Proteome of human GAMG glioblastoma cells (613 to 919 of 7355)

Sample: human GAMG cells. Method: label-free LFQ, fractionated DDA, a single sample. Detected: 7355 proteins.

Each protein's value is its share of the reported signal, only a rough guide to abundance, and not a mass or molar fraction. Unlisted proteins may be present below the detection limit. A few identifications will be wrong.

gene	accession	share (%)
ANXA4	P09525	0.032
MTPN	P58546	0.031
RAD50	Q92878	0.031
TWF2	Q6IBS0	0.031
KHDRBS1	Q07666	0.031
DDX6	P26196	0.031
NSUN2	Q08J23	0.031
GSN	P06396	0.031
PTGES3	Q15185	0.031
LUC7L2	A0A0A6YYJ8	0.031
RPL35	P42766	0.031
AIFM1	O95831	0.031
UTRN	P46939	0.031
ACIN1	S4R3H4	0.031
SAFB	Q15424	0.031
ABCF1	Q8NE71	0.031
CAPN1	P07384	0.031
RAB14	P61106	0.031
RDX	P35241	0.031
SLC16A3	O15427	0.031
CHD4	Q14839	0.031
LARP1	Q6PKG0	0.03
CSNK2A1/CSNK2A3	P68400	0.03
RAC1	P63000	0.03
SRRM2	Q9UQ35	0.03
CLIP1	P30622	0.03
PSME2	Q9UL46	0.03
SEC31A	O94979	0.03
KRAS	P01116	0.03
SSRP1	Q08945	0.03
PDHA1	P08559	0.03
TUBA4A	P68366	0.03
SDHA	P31040	0.03
SOD2	P04179	0.03
Q9NXW1	Q9NXW1	0.03
BAG6	P46379	0.03
SLC25A3	Q00325	0.03
AP2B1	P63010	0.03
UGDH	O60701	0.03
RPL30	P62888	0.03
HPRT1	P00492	0.029
PSMB5	P28074	0.029
FARSA	Q9Y285	0.029
B4DH52	B4DH52	0.029
DNAJA1	P31689	0.029
SMARCC2	Q8TAQ2	0.029
NUP93	Q8N1F7	0.029
GEMIN5	Q8TEQ6	0.029
FKBP1A	P62942	0.029
EHD4	Q9H223	0.029
KYNU	Q16719	0.029
GSPT1	P15170	0.029
UBE2M	P61081	0.029
TRAP1	Q12931	0.029
EIF3E	P60228	0.029
GOLGB1	Q14789	0.029
BLVRB	P30043	0.029
WDR11	Q9BZH6	0.029
HSD17B10	Q99714	0.029
FAF2	Q96CS3	0.029
CPNE1	Q99829	0.029
EIF3D	O15371	0.029
U2AF2	P26368	0.029
SERPINB6	P35237	0.029
ADH5	P11766	0.029
PDLIM4	P50479	0.029
VDAC3	Q9Y277	0.029
BCAP31	P51572	0.028
PSAT1	Q9Y617	0.028
RPL23	P62829	0.028
BSG	P35613	0.028
UAP1	Q16222	0.028
PRPS2	P11908	0.028
EPB41L2	O43491	0.028
ILF2	Q12905	0.028
PGRMC1	O00264	0.028
FAU	P62861	0.028
ERP29	P30040	0.028
ACOT7	O00154	0.028
SMCHD1	A6NHR9	0.028
SNRPD2	P62316	0.028
EIF4A3	P38919	0.028
LMAN2	Q12907	0.028
NUP205	Q92621	0.028
BOLA2	Q9H3K6	0.028
TGFBI	Q15582	0.028
CAT	P04040	0.028
MTCH2	Q9Y6C9	0.028
ARCN1	P48444	0.028
HNRNPH3	P31942	0.028
ERH	P84090	0.027
NRDC	O43847	0.027
DBNL	Q9UJU6	0.027
EIF5	P55010	0.027
AKR1A1	P14550	0.027
TPT1	P13693	0.027
HSP90AB2P	Q58FF8	0.027
RBBP4	Q09028	0.027
STAT1	P42224	0.027
PRRC2C	Q9Y520	0.027
SEC61A1	P61619	0.027
CAPRIN1	Q14444	0.027
ANXA7	P20073	0.027
TXNL1	O43396	0.027
NCAPD2	E7EN77	0.027
NUP155	O75694	0.027
BRIX1	Q8TDN6	0.027
RBM8A	Q9Y5S9	0.027
DYNC1I2	Q13409	0.027
PSMA4	P25789	0.027
PCMT1	P22061	0.026
PDLIM7	Q9NR12	0.026
SUMO2	P61956	0.026
SRSF2	Q01130	0.026
TMEM43	Q9BTV4	0.026
PFKM	P08237	0.026
KPNA2	P52292	0.026
VPS29	Q9UBQ0	0.026
TMED10	P49755	0.026
TRIP6	Q15654	0.026
HM13	Q8TCT9	0.026
PDCD5	O14737	0.026
LTA4H	P09960	0.026
ETFB	P38117	0.026
AP2A1	O95782	0.026
NUP98	P52948	0.026
CSRP1	P21291	0.026
ATP5F1C	P36542	0.026
PLOD2	O00469	0.026
ARHGAP1	Q07960	0.026
ATP6V1B2	P21281	0.025
XRN2	Q9H0D6	0.025
NOP2	P46087	0.025
AIMP2	Q13155	0.025
CTNND1	O60716	0.025
GSS	P48637	0.025
LONP1	K7EKE6	0.025
OAT	P04181	0.025
EIF3J	O75822	0.025
AKR1C3	P42330	0.025
NUDT21	O43809	0.025
HP1BP3	Q5SSJ5	0.025
SNRPB/SNRPN	P14678	0.025
STT3A	P46977	0.025
MTREX	P42285	0.025
COX4I1	P13073	0.025
MYLK	Q15746	0.025
LRRC47	Q8N1G4	0.025
TP53BP1	Q12888	0.025
TWF1	Q12792	0.025
SLC25A24	Q6NUK1	0.025
YWHAH	Q04917	0.025
TJP2	A0A024R233	0.025
CMPK1	P30085	0.025
SFXN1	Q9H9B4	0.024
CTSB	P07858	0.024
TYMS	P04818	0.024
SEPTIN11	Q9NVA2	0.024
DPP3	Q9NY33	0.024
ARPC4	P59998	0.024
ZC3HAV1	C9J6P4	0.024
BTF3	P20290	0.024
AIMP1	Q12904	0.024
NANS	Q9NR45	0.024
PAFAH1B3	Q15102	0.024
MANF	P55145	0.024
PBK	Q96KB5	0.024
KPNA4	O00629	0.024
RCC1	P18754	0.024
STAU1	O95793	0.024
RECQL	P46063	0.024
API5	Q9BZZ5	0.024
FDPS	P14324	0.024
PLOD1	Q02809	0.024
CLTA	P09496	0.024
IDH3A	P50213	0.024
ATXN2L	Q8WWM7	0.024
GLS	O94925	0.024
IGF2BP3	O00425	0.024
SF3A3	Q12874	0.024
PSMC3	R4GNH3	0.024
USP7	Q93009	0.024
DNAJC7	Q99615	0.024
DOCK10	Q96BY6	0.024
PDS5A	Q29RF7	0.024
ITPR3	Q14573	0.024
SKP1	P63208	0.024
DNM2	P50570	0.024
PRPF6	O94906	0.024
KIF4A	O95239	0.023
HCFC1	A6NEM2	0.023
HMGB2	P26583	0.023
AK2	P54819	0.023
SNRPD3	P62318	0.023
RAB2A	P61019	0.023
PFKL	P17858	0.023
EIF2A	Q9BY44	0.023
USO1	O60763	0.023
CYCS	P99999	0.023
APEH	P13798	0.023
CORO1B	Q9BR76	0.023
SLC25A13	Q9UJS0	0.023
MYO1B	O43795	0.023
RNF213	Q63HN8	0.023
TBCB	Q99426	0.023
HMGN3	Q15651	0.023
CDK1	P06493	0.023
PABPC4	Q6IQ30	0.023
FTH1	P02794	0.023
ECPAS	Q5VYK3	0.023
RPL38	P63173	0.023
ARPC5	O15511	0.023
IGF2BP2	Q9Y6M1	0.023
B4DPV7	B4DPV7	0.023
NOMO1	Q15155	0.023
ATAD3A	Q9NVI7	0.023
PPP2CA	P67775	0.023
UQCRFS1/UQCRFS1P1	P47985	0.023
PFN2	C9J0J7	0.023
DDX23	Q9BUQ8	0.023
NOP58	Q9Y2X3	0.023
RPL21	P46778	0.023
LRPAP1	P30533	0.023
STOML2	Q9UJZ1	0.023
COX5A	P20674	0.023
CDC5L	Q99459	0.023
TSN	Q15631	0.023
CHORDC1	Q9UHD1	0.023
SRP9	P49458	0.023
SUGT1	Q9Y2Z0	0.023
PGM2	Q96G03	0.023
AKR1C2	P52895	0.023
OGDH	Q02218	0.022
PFAS	O15067	0.022
A0A384MDZ8	A0A384MDZ8	0.022
PON2	Q15165	0.022
HNRNPF	P52597	0.022
BUB3	O43684	0.022
RPL36AL	Q969Q0	0.022
MTAP	Q13126	0.022
ACACA	Q13085	0.022
BAZ1B	Q9UIG0	0.022
MYBBP1A	Q9BQG0	0.022
RAP1B/RAP1BL	P61224	0.022
ANP32B	Q92688	0.022
FLOT1	O75955	0.022
CLINT1	A0A0S2Z5H3	0.022
A0A1W2PNV4	A0A1W2PNV4	0.022
DDT/DDTL	P30046	0.022
PSME3	P61289	0.022
DLAT	P10515	0.022
SBDS	Q9Y3A5	0.022
EIF3M	Q7L2H7	0.022
TRIP13	Q15645	0.022
PUF60	Q9UHX1	0.022
RTRAF	Q9Y224	0.022
PSMB7	Q99436	0.022
A0A140VKE1	A0A140VKE1	0.022
GRHPR	Q9UBQ7	0.022
PIR	O00625	0.022
DBN1	Q16643	0.022
TPM2	Q5TCU3	0.022
GET3	O43681	0.022
UBE2K	P61086	0.022
TCERG1	O14776	0.022
DNMT1	P26358	0.021
TRIO	O75962	0.021
SUB1	P53999	0.021
POFUT1	Q9H488	0.021
TXNDC17	Q9BRA2	0.021
RAB5C	P51148	0.021
PTMA	P06454	0.021
TRIM25	Q14258	0.021
UGGT1	Q9NYU2	0.021
CAPNS1	P04632	0.021
PPP6R3	Q5H9R7	0.021
NPLOC4	Q8TAT6	0.021
UBE2I	P63279	0.021
PRPS1	P60891	0.021
MAGOH	P61326	0.021
YKT6	O15498	0.021
LMAN1	P49257	0.021
H3-7	Q5TEC6	0.021
CIP29	Q567R9	0.021
RBM39	Q14498	0.021
DHX30	Q7L2E3	0.021
TNPO3	Q9Y5L0	0.021
FLII	Q13045	0.021
PSMD4	Q5VWC4	0.021
OPA1	E5KLJ9	0.021
H1-3	P16402	0.021
TUBB6	Q9BUF5	0.021
GSTM3	P21266	0.021
RBM12	Q9NTZ6	0.021
PSMD5	Q16401	0.021
SNRPA1	P09661	0.021
ACSL3	O95573	0.021
PTPN11	Q06124	0.02
COPE	O14579	0.02
VPS26A	O75436	0.02
NAP1L4	Q99733	0.02
ENO2	P09104	0.02
RELA	Q04206	0.02
MSH6	P52701	0.02
NUTF2	P61970	0.02
AP3B1	O00203	0.02
MEX3D	Q86XN8	0.02